Mus musculus Btk – Tyrosine-protein kinase BTK [P35991]

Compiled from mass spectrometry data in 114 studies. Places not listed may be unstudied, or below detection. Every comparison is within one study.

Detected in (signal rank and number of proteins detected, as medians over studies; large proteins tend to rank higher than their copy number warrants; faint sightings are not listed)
  blood myeloid cells | #370 of 6000 (1 study)
  N9 microglia | #400 of 6300 (1 study)
  B cells | #520 of 6000 (3 studies, 520 to 820)
  preMegE bone marrow progenitors | #640 of 4200 (1 study)
  blood progenitor cells | #900 of 8300 (1 study)
  spleen B cells | #780 of 5900 (2 studies, 760 to 800)
  activated B cells | #1100 of 7800 (2 studies, 790 to 1400)
  preCFU-E bone marrow progenitors | #840 of 4400 (1 study)
  marginal zone B cells | #920 of 4900 (1 study)
  splenic marginal zone B cells | #920 of 4900 (1 study)
  Ba/F3 cells | #930 of 4900 (3 studies, 680 to 1100)
  alveolar macrophages | #850 of 4000 (1 study)
  bone marrow | #1100 of 6200 (3 studies, 1000 to 1800)
  preosteoclasts | #1000 of 5600 (1 study)
  peritoneal exudate cells | #1000 of 4700 (1 study)
  mast cells | #1200 of 6600 (1 study)
  blood basophils | #900 of 3700 (1 study)
  Hoxb8-derived macrophages | #1100 of 5100 (2 studies, 580 to 1500)
  peritoneal mast cells | #1000 of 4700 (1 study)
  hematopoietic progenitor cells | #1200 of 6600 (1 study)
  bone marrow inflammatory monocytes | #1300 of 6700 (1 study)
  immortalized bone marrow-derived macrophages | #1000 of 4400 (5 studies, 600 to 1500)
  lung neutrophils | #1100 of 4000 (2 studies, 1000 to 1100)
  MutuDC cells | #1400 of 6400 (1 study)
  bone marrow pro/pre-B cells | #1100 of 4200 (1 study)
  leukemia stem cells | #1400 of 6100 (2 studies, 1000 to 1700)
  bone marrow-derived macrophages | #1300 of 5100 (11 studies, middle half 1200 to 1800)
  spinal cord macrophages | #1700 of 8400 (1 study)
  fetal liver HSPCs | #1100 of 3800 (1 study)
  J774A.1 cells | #1400 of 5900 (1 study)
  BV-2 cells | #1500 of 6200 (3 studies, 1300 to 2000)
  spleen | #1600 of 7000 (10 studies, middle half 1100 to 2100)
  AML cells | #1400 of 5600 (1 study)
  bone marrow neutrophils | #1200 of 4000 (3 studies, 990 to 2500)
  BMA3.1A7 cells | #1400 of 5500 (1 study)
  cultured microglia | #1600 of 7000 (1 study)
  RAW264.7 cells | #1400 of 5100 (4 studies, 1100 to 3400)
  synovial fluid cells | #1100 of 3100 (1 study)
  Hoxb8-FL cells | #1100 of 2600 (1 study)
  RAW264.7 cells (Mus musculus with Streptococcus suis) | #1100 of 2800 (1 study)
  osteoclasts | #1300 of 3400 (1 study)
  bone marrow monocytes | #1400 of 4100 (1 study)
  peritoneal macrophages | #1800 of 6800 (1 study)
  Hoxb8 progenitor cells | #1500 of 4800 (1 study)
  lineage-negative bone marrow cells | #1400 of 4000 (1 study)
  Hoxb8-derived neutrophils | #1400 of 3900 (1 study)
  pre-B cells | #1300 of 3000 (2 studies, 1000 to 1500)
  splenic red pulp macrophages | #1800 of 6400 (1 study)
  IMG microglial cells | #2200 of 7700 (2 studies, 2100 to 2200)
  microglia | #1900 of 5600 (10 studies, middle half 1700 to 2200)
  immortalized macrophages | #1800 of 4900 (1 study)
  bone marrow-derived macrophages (Mus musculus with Mycobacterium avium) | #1200 of 2100 (1 study)
  gonadal white adipocytes | #2400 of 7600 (1 study)
  bone marrow-derived dendritic cells | #1600 of 3200 (1 study)
  reticulocytes | #1300 of 2000 (1 study)
  calvaria | #2700 of 4600 (1 study)
  lung | #3500 of 7000 (3 studies, 2600 to 6000)
  striatum | #3700 of 7800 (1 study)
  liver | #3300 of 5700 (4 studies, 2100 to 3700)
  pelvis | #4100 of 6100 (1 study)
  forearm bone | #4300 of 6400 (1 study)
  visceral adipose tissue | #5100 of 8700 (1 study)
  subcutaneous adipose tissue | #5800 of 8700 (1 study)

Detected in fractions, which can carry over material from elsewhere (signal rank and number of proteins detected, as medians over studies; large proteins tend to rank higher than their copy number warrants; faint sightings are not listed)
  blood serum, depleted of abundant proteins | #260 of 1700 (2 studies, 170 to 340)
  liver, membranes | #450 of 3500 (1 study)
  bone marrow, cytoplasm | #1200 of 7300 (1 study)
  bone marrow, membranes | #2500 of 8900 (1 study)

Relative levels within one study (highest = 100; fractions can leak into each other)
  spleen 100, lung 8
  bone marrow 100, spleen 92, lung 23, gonadal adipose tissue 11, down to subcutaneous white adipose tissue 10

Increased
  8 weeks high-fat diet vs 8 weeks regular chow, in epididymal visceral white adipose tissue of mice: 15× (n=5)
  4 weeks high-fat diet then 4 weeks chow vs 8 weeks regular chow, in epididymal visceral white adipose tissue of mice: 13× (n=5)
  RDEB vs wild type, 3-4 weeks old, in forepaws of mice: quantified only in RDEB 4 wk (n=3)
  CDAHFD vs regular chow, in liver of mice: 2× (n=6)
  Nedd4-2 conditional knockout vs control, both on vehicle food, in lungs of adult mice with doxycycline-inducible Nedd4-2 deletion in lung epithelial cells and littermate controls: 1.7× (n=8)
  old (24 months) vs young (3 months), in whole lung of C57BL/6 mice: quantified only in old (n=4)
  cerulein-induced acute pancreatitis vs sham, in pancreas of mice: 2.1× (n=6)
  Pkp2 conditional knockout vs control, in right ventricle of mice: 1.5× (n=5)
  imiquimod with vehicle gel vs vehicle gel only, in back skin of adult mice: 1.9× (n=6)
  zygotene vs leptotene spermatocytes, in sorted male germ cells from mouse testis: 2× (n=3)

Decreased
  LPS + IL-4 stimulation vs naive, in primary B cells from mouse lymph nodes, activated in culture: 2.4× (n=3)
  activated vs naive, in primary B cells from mouse lymph nodes: 1.9× (n=3)
  LPS and IL-4 (24 h) vs naive, in CD19+ B cells sorted from lymph nodes of adult C57BL/6 mice: 1.6× (n=3)
  anti-CD40 + IL-4 (40 h) vs naive, in B cells purified from lymph nodes of adult C57BL/6 mice: 2.2× (n=3)
  anti-IgM (40 h) vs naive, in B cells purified from lymph nodes of adult C57BL/6 mice: 1.8× (n=3)
  anti-IgM + anti-CD40 (40 h) vs naive, in B cells purified from lymph nodes of adult C57BL/6 mice: 2.3× (n=3)
  anti-IgM + anti-CD40 + IL-4 (40 h) vs naive, in B cells purified from lymph nodes of adult C57BL/6 mice: 2.9× (n=3)
  anti-IgM + IL-4 (40 h) vs naive, in B cells purified from lymph nodes of adult C57BL/6 mice: 2.5× (n=3)
  midostaurin (100 nM, 24 h) vs untreated, in subcellular fractions of mouse Ba/F3 cells expressing FLT3-ITD in the juxtamembrane domain: 1.8× (n=3)
  treated vs untreated, in ileum of mice: quantified only in ileum untreated (n=8)

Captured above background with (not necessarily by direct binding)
  PI(3,4,5)P3 beads vs control beads, in PIP-bead pull-downs from mouse CD4+ T cells: quantified only in PIP3 (n=2)
  HRP-coated E. coli phagosome labeling vs unlabeled E. coli control, in phagosome lumen proximity-labeling pull-downs from immortalized mouse bone marrow-derived macrophages: quantified only in HRP E. coli (n=3)

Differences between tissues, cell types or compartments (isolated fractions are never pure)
  thymus vs spleen, in Mus musculus: quantified only in spleen (n=3)

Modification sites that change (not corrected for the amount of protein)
  S289 phosphorylation (P35991): EPO vs untreated, wild-type JAK2, in mouse Ba/F3 pro-B cells expressing JAK2: 2.3× higher (n=4)
  S289 phosphorylation (P35991): ruxolitinib and EPO vs EPO alone, wild-type JAK2, in mouse Ba/F3 pro-B cells expressing JAK2: 2.9× lower (n=4)
  S55 phosphorylation (P35991): Ybx1 shRNA knockdown vs non-targeting shRNA, in mouse Ba/F3 pro-B cells expressing JAK2 V617F: 1.9× higher (n=4)